== G3bp1 Ras GTPase-activating protein-binding protein 1 in Mus musculus (entries 1 to 257 of 514) ==

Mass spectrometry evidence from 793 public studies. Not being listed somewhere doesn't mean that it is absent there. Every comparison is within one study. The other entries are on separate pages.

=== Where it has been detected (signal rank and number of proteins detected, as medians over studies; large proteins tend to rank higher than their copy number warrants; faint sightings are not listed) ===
• Renca cells; no. 54 of 920 (1 study)
• gastruloids; no. 150 of 5000 (1 study)
• pluripotent stem cells; no. 190 of 7000 (1 study)
• pancreatic epithelial cells; no. 170 of 5400 (1 study)
• somites; no. 200 of 7500 (1 study)
• blood progenitor cells; no. 220 of 8300 (1 study)
• MEF cells; no. 180 of 5100 (1 study)
• anterior presomitic mesoderm; no. 220 of 7500 (1 study)
• head; no. 210 of 5800 (1 study)
• pancreatic cancer cells; no. 250 of 7100 (1 study)
• posterior presomitic mesoderm; no. 260 of 7400 (1 study)
• retinal progenitor cells; no. 210 of 4700 (1 study)
• NCU10K cells; no. 180 of 3600 (1 study)
• B16-F10 cells; no. 260 of 7400 (1 study)
• activated B cells; no. 270 of 7800 (2 studies, 190 to 350)
• muscle satellite cells; no. 160 of 2700 (1 study)
• MutuDC cells; no. 260 of 6400 (1 study)
• Ba/F3 cells; no. 230 of 4900 (3 studies, 160 to 290)
• embryonic stem cells; no. 230 of 4900 (26 studies, middle half 180 to 290)
• CLU177 cells; no. 220 of 4100 (1 study)
• small cell lung cancer cells; no. 270 of 5700 (1 study)
• lineage-negative bone marrow cells; no. 220 of 4000 (1 study)
• cecal submucosal edema; no. 160 of 2100 (1 study)
• C2C12 cells; no. 280 of 6100 (2 studies, 270 to 300)
• neocortex; no. 260 of 5100 (1 study)
• J774A.1 cells; no. 290 of 5900 (1 study)
• CD8+ T cells; no. 300 of 6500 (15 studies, middle half 250 to 530)
• neuroblastoma tumor; no. 350 of 8200 (2 studies, 330 to 370)
• CGR8 cells; no. 300 of 6000 (1 study)
• cytotoxic T cells; no. 310 of 6600 (5 studies, 250 to 400)
• preCFU-E bone marrow progenitors; no. 260 of 4400 (1 study)
• neural stem cells; no. 240 of 3600 (4 studies, 110 to 470)
• mIMCD-3 cells; no. 290 of 5100 (2 studies, 260 to 320)
• Th2 cells; no. 340 of 7200 (2 studies, 330 to 360)
• IMG microglial cells; no. 360 of 7700 (2 studies, 300 to 420)
• AML cells; no. 310 of 5600 (1 study)
• TtT/GF cells; no. 190 of 2000 (1 study)
• embryonic cerebral cortex; no. 340 of 6200 (2 studies, 270 to 400)
• renal proximal tubule cells; no. 200 of 2000 (1 study)
• primary myoblasts; no. 310 of 5000 (2 studies, 280 to 350)
• bEnd.3 cells; no. 320 of 5300 (2 studies, 310 to 330)
• tenocytes; no. 350 of 6200 (1 study)
• Hoxb8 progenitor cells; no. 310 of 4800 (1 study)
• granulosa cells; no. 260 of 3200 (1 study)
• neural progenitor cells; no. 220 of 2400 (3 studies, 220 to 310)
• embryo head; no. 400 of 7400 (1 study)
• ovary; no. 390 of 6900 (2 studies, 180 to 600)
• T-cell blasts; no. 300 of 4100 (1 study)
• LSK hematopoietic stem and progenitor cells; no. 180 of 1500 (1 study)
• osteoclasts; no. 280 of 3400 (1 study)
• embryonic fibroblasts; no. 340 of 4800 (26 studies, middle half 280 to 490)
• Pfa1 cells; no. 310 of 4100 (1 study)
• activated T cells; no. 230 of 2300 (1 study)
• BV-2 cells; no. 380 of 6000 (5 studies, 59 to 410)
• Pfa1 embryonic fibroblasts; no. 220 of 1900 (1 study)
• Hepa 1-6 cells; no. 390 of 6100 (2 studies, 250 to 530)
• hepatoma cells; no. 470 of 8600 (1 study)
• ML-1 cells; no. 430 of 7000 (1 study)
• Neuro-2a cells; no. 380 of 5200 (4 studies, 250 to 400)
• CT26 cells; no. 240 of 2100 (1 study)
• immortalized bone marrow-derived macrophages; no. 350 of 4400 (5 studies, 47 to 490)
• NIH-3T3 cells; no. 350 of 4300 (9 studies, middle half 310 to 380)
• LM3 cells; no. 400 of 5800 (1 study)
• activated splenocytes; no. 380 of 5000 (1 study)
• activated CD4+ T cells; no. 370 of 4600 (2 studies, 370 to 380)
• iKras PDAC cells; no. 390 of 5100 (1 study)
• RAW264.7 cells; no. 380 of 4900 (5 studies, 340 to 950)
• AML12 cells; no. 350 of 4100 (3 studies, 350 to 540)
• lung tumor-derived cells; no. 240 of 1800 (1 study)
• tail tendon; no. 280 of 2300 (1 study)
• kidney medullary cells; no. 370 of 4200 (1 study)
• preMegE bone marrow progenitors; no. 380 of 4200 (1 study)
• thymus; no. 510 of 7800 (3 studies, 450 to 830)
• mammary tumor cells; no. 310 of 2800 (2 studies, 180 to 440)
• bone marrow inflammatory monocytes; no. 480 of 6700 (1 study)
• induced regulatory T cells; no. 360 of 3800 (1 study)
• leukemia stem cells; no. 460 of 6100 (2 studies, 300 to 620)
• fetal liver HSPCs; no. 380 of 3800 (1 study)
• RIL-175 cells; no. 270 of 1900 (1 study)
• RAW264.7 cells (Mus musculus with Streptococcus suis); no. 340 of 2800 (1 study)
• lung tumor; no. 460 of 5000 (2 studies, 360 to 550)
• BMA3.1A7 cells; no. 490 of 5500 (1 study)
• fibroblasts; no. 530 of 6400 (2 studies, 300 to 760)
• pancreatic cancer organoids; no. 480 of 5100 (1 study)
• mast cells; no. 550 of 6600 (1 study)
• pericytes; no. 480 of 5000 (1 study)
• intestinal organoids; no. 460 of 4600 (3 studies, 270 to 480)
• B16 cells; no. 520 of 5600 (1 study)
• colon epithelial cells; no. 480 of 4700 (5 studies, 340 to 1800)
• cortical neurons (Mus musculus with West Nile virus); no. 490 of 4800 (1 study)
• hepatocellular carcinoma tumor; no. 240 of 1100 (1 study)
• colon (Mus musculus with Citrobacter rodentium); no. 490 of 4700 (1 study)
• Y1 cells; no. 420 of 3400 (1 study)
• spinal cord stem cell cultures; no. 500 of 4900 (1 study)
• spinal cord macrophages; no. 660 of 8400 (1 study)
• cardiac endothelial cells; no. 340 of 2100 (1 study)
• intestine; no. 640 of 7600 (3 studies, 360 to 1600)
• MPC3 cells; no. 370 of 2500 (1 study)
• forearm bone; no. 610 of 6400 (1 study)
• spinal cord neural stem cells; no. 560 of 5400 (1 study)
• cardiac outflow tract; no. 610 of 6200 (1 study)
• immortalized macrophages; no. 460 of 3400 (2 studies, 260 to 660)
• spermatogonia; no. 610 of 5900 (2 studies, 540 to 680)
• pelvis; no. 620 of 6100 (1 study)
• pre-B cells; no. 440 of 3000 (2 studies, 240 to 630)
• blastocyst; no. 520 of 4200 (5 studies, 280 to 700)
• reticulocytes; no. 360 of 2000 (1 study)
• CD4+ T cells; no. 640 of 6100 (9 studies, middle half 500 to 940)
• paw skin; no. 690 of 6900 (2 studies, 670 to 720)
• gonadal white adipocytes; no. 730 of 7600 (1 study)
• bone marrow pro/pre-B cells; no. 540 of 4200 (1 study)
• colon crypt stem cells; no. 340 of 1600 (1 study)
• KP-1 cells; no. 520 of 3600 (1 study)
• E0771 cells; no. 690 of 6000 (1 study)
• jejunum; no. 760 of 6700 (2 studies, 680 to 850)
• LLC cells; no. 690 of 5500 (1 study)
• muscle stem cells; no. 720 of 5900 (2 studies, 370 to 1100)
• Th17 cells; no. 640 of 4600 (2 studies, 500 to 770)
• ileum; no. 570 of 3600 (2 studies, 490 to 650)
• lung adenocarcinoma cells; no. 700 of 5500 (1 study)
• macrophages; no. 710 of 5500 (2 studies, 500 to 910)
• glomeruli; no. 950 of 9700 (1 study)
• spleen; no. 770 of 6300 (12 studies, middle half 450 to 950)
• proximal colon; no. 750 of 5900 (1 study)
• bone marrow; no. 650 of 4400 (4 studies, 420 to 750)
• forebrain excitatory neurons; no. 670 of 4700 (1 study)
• natural killer cells; no. 670 of 4600 (2 studies, 440 to 900)
• distal colon; no. 770 of 6000 (1 study)
• T cells; no. 710 of 5100 (4 studies, 310 to 1100)
• preosteoclasts; no. 760 of 5600 (1 study)
• bone marrow monocytes; no. 660 of 4100 (1 study)
• reprogrammed hepatocytes; no. 640 of 3800 (1 study)
• stomach; no. 910 of 7700 (3 studies, 730 to 1500)
• KPK cells; no. 630 of 3700 (1 study)
• intestinal epithelial cells; no. 910 of 7300 (1 study)
• cancer-associated fibroblasts; no. 790 of 5500 (1 study)
• femur; no. 650 of 3700 (2 studies, 520 to 790)
• small intestine; no. 830 of 6000 (2 studies, 430 to 1200)
• calvarial osteoblasts; no. 750 of 4800 (1 study)
• Hoxb8-derived macrophages; no. 780 of 5100 (2 studies, 570 to 990)
• back skin; no. 660 of 3600 (1 study)
• colon absorptive progenitor cells; no. 450 of 1600 (1 study)
• spleen T cells; no. 640 of 3300 (1 study)
• colon epithelium (Mus musculus with Citrobacter rodentium); no. 880 of 6300 (1 study)
• large intestine; no. 950 of 7300 (1 study)
• lens; no. 620 of 3100 (2 studies, 600 to 650)
• podocytes; no. 840 of 5500 (2 studies, 420 to 1300)
• MH22a cells; no. 910 of 6300 (1 study)
• cultured microglia; no. 960 of 7000 (1 study)
• skin fibroblasts; no. 850 of 5400 (1 study)
• lymph node fibroblastic reticular cells; no. 620 of 2800 (1 study)
• Paneth cells (Mus musculus with Salmonella enterica); no. 800 of 4600 (1 study)
• γδT17 cells; no. 920 of 6100 (1 study)
• Paneth cells; no. 800 of 4600 (1 study)
• hematopoietic stem cells; no. 470 of 1500 (3 studies, 200 to 910)
• dorsal root ganglion; no. 1100 of 7900 (3 studies, 1000 to 1100)
• forepaw; no. 710 of 3500 (1 study)
• cortical cultures; no. 630 of 2700 (2 studies, 200 to 1100)
• MIN6 cells; no. 920 of 5600 (2 studies, 540 to 1300)
• astrocytes; no. 1000 of 6800 (2 studies, 860 to 1200)
• bone marrow stromal cells; no. 350 of 800 (1 study)
• primary hepatocytes; no. 880 of 4900 (2 studies, 680 to 1100)
• cornea; no. 400 of 1000 (2 studies, 310 to 490)
• Hoxb8-FL cells; no. 640 of 2600 (1 study)
• bone marrow-derived macrophages; no. 830 of 4300 (12 studies, middle half 660 to 1000)
• adipose tissue; no. 1000 of 6500 (1 study)
• cochlea; no. 480 of 1500 (1 study)
• pulmonary artery smooth muscle cells; no. 600 of 2200 (1 study)
• monocytic MDSCs; no. 550 of 1900 (1 study)
• hippocampal neurons; no. 1100 of 7300 (2 studies, 840 to 1300)
• C2C12 myotubes; no. 770 of 3700 (4 studies, 380 to 960)
• C2C12 myoblasts; no. 530 of 1700 (1 study)
• small intestine epithelium; no. 840 of 4200 (2 studies, 820 to 860)
• pancreatic islets; no. 980 of 5700 (6 studies, 780 to 1500)
• cortical neurons; no. 900 of 4900 (9 studies, middle half 590 to 970)
• naive CD8+ T cells; no. 890 of 4700 (2 studies, 840 to 950)
• lymph node T cells; no. 1100 of 7000 (1 study)
• hematopoietic progenitor cells; no. 1100 of 6600 (1 study)
• cecum; no. 870 of 4200 (1 study)
• liver endothelial cells; no. 870 of 4100 (1 study)
• 3T3-L1 adipocytes; no. 750 of 3000 (1 study)
• colon; no. 830 of 3300 (12 studies, middle half 660 to 960)
• heart left ventricle; no. 770 of 2900 (7 studies, 620 to 2300)
• microglia; no. 1100 of 5600 (8 studies, middle half 820 to 1200)
• dorsal root ganglion macrophages; no. 640 of 1900 (1 study)
• colon enterocytes; no. 580 of 1500 (1 study)
• right atrium; no. 1100 of 5500 (2 studies, 1000 to 1200)
• skin; no. 770 of 2600 (4 studies, 640 to 900)
• left atrium; no. 1100 of 5300 (2 studies, 980 to 1200)
• brain endothelial cells; no. 1000 of 4300 (5 studies, 930 to 1900)
• colon secretory progenitor cells; no. 520 of 1100 (1 study)
• calvaria; no. 1000 of 4600 (1 study)
• blood myeloid cells; no. 1200 of 6000 (1 study)
• spleen B cells; no. 1200 of 5900 (2 studies, 1100 to 1300)
• lung fibroblasts; no. 1300 of 7100 (1 study)
• EpH4 cells; no. 660 of 1800 (1 study)
• peritoneal macrophages; no. 1300 of 6800 (1 study)
• intestinal crypts; no. 960 of 3800 (2 studies, 650 to 1300)
• morula; no. 1000 of 4300 (2 studies, 760 to 1300)
• bone marrow-derived macrophages (Mus musculus with Mycobacterium avium); no. 730 of 2100 (1 study)
• hepatocytes; no. 1200 of 5300 (4 studies, 470 to 1300)
• alveolar macrophages; no. 1000 of 4000 (1 study)
• B cells; no. 1200 of 6000 (3 studies, 660 to 2000)
• heart; no. 990 of 3700 (31 studies, middle half 830 to 1200)
• kidney; no. 1100 of 4800 (28 studies, middle half 900 to 1500)
• soleus muscle; no. 1100 of 4500 (6 studies, 920 to 2000)
• glomerulus; no. 1100 of 4200 (5 studies, 470 to 1500)
• liver; no. 1100 of 4500 (93 studies, middle half 860 to 1400)
• Hoxb8-derived neutrophils; no. 1000 of 3900 (1 study)
• spermatocytes; no. 1400 of 7000 (1 study)
• glomerular endothelial cells; no. 1100 of 4000 (1 study)
• intestinal dendritic cells; no. 400 of 580 (1 study)
• testis; no. 1300 of 5500 (8 studies, middle half 1100 to 1500)
• ileum (Mus musculus with Schistosoma mansoni); no. 560 of 1100 (1 study)
• peritoneal exudate cells; no. 1200 of 4700 (1 study)
• cortical cultures (Mus musculus with Human alphaherpesvirus 1); no. 1100 of 4100 (1 study)
• peripheral nerve; no. 960 of 2900 (1 study)
• muscle; no. 1000 of 3500 (2 studies, 970 to 1100)
• kidney abscess (Mus musculus with Staphylococcus aureus); no. 820 of 2100 (1 study)
• cortical thymic epithelial cells; no. 970 of 2900 (1 study)
• colon tuft cells; no. 520 of 830 (1 study)
• round spermatids; no. 1400 of 6100 (2 studies, 1300 to 1600)
• diaphragm; no. 1400 of 6100 (1 study)
• 8-cell embryo; no. 1200 of 3900 (2 studies, 990 to 1300)
• aorta; no. 1200 of 4000 (4 studies, 960 to 1800)
• kidney (Mus musculus with Mouse kidney parvovirus); no. 840 of 2100 (1 study)
• cornea (Mus musculus with Homo sapiens); no. 540 of 830 (1 study)
• splenic CD4+ T cells; no. 770 of 1700 (1 study)
• abscess interface (Mus musculus with Staphylococcus aureus); no. 890 of 2200 (1 study)
• inhibitory forebrain neurons; no. 1200 of 3800 (1 study)
• naive CD4+ T cells; no. 1100 of 3500 (4 studies, 560 to 1300)
• superior mesenteric artery; no. 940 of 2400 (1 study)
• gastric epithelial cells; no. 1300 of 4400 (1 study)
• type II pneumocytes; no. 780 of 1600 (1 study)
• dentate gyrus granule cell layer; no. 1200 of 3700 (1 study)
• visceral adipose tissue; no. 1600 of 6300 (2 studies, 1200 to 2000)
• rectus femoris muscle; no. 1000 of 2700 (1 study)
• pancreas; no. 1400 of 4800 (4 studies, 340 to 2300)
• aortic arch; no. 870 of 1900 (2 studies, 640 to 1100)
• retina; no. 1300 of 4500 (10 studies, middle half 1200 to 1500)
• NSC-34 cells; no. 1600 of 6300 (1 study)
• triceps brachii muscle; no. 890 of 2000 (1 study)
• left ventricle; no. 1400 of 4800 (5 studies, 810 to 1800)
• lung; no. 1500 of 5400 (20 studies, middle half 1000 to 1700)
• bone marrow-derived dendritic cells (Mus musculus with Murine coronavirus); no. 1000 of 2600 (1 study)
• cortical projection neurons; no. 760 of 1400 (1 study)
• aortic root; no. 1000 of 2400 (1 study)
• forebrain; no. 1800 of 7600 (1 study)
• mesangial cells; no. 1200 of 3500 (1 study)
• bone marrow neutrophils; no. 1300 of 4000 (3 studies, 520 to 1500)
• skeletal muscle; no. 1200 of 3600 (13 studies, middle half 580 to 1400)
• N9 microglia; no. 1700 of 6300 (1 study)
• tibialis anterior muscle; no. 930 of 2000 (3 studies, 520 to 1100)
• liver sinusoidal endothelial cells; no. 1700 of 6500 (1 study)
• neural retina; no. 1700 of 6200 (2 studies, 1100 to 2200)
• gonadal adipose tissue; no. 1700 of 6400 (1 study)
• alveolar type 2 cells; no. 1300 of 3700 (1 study)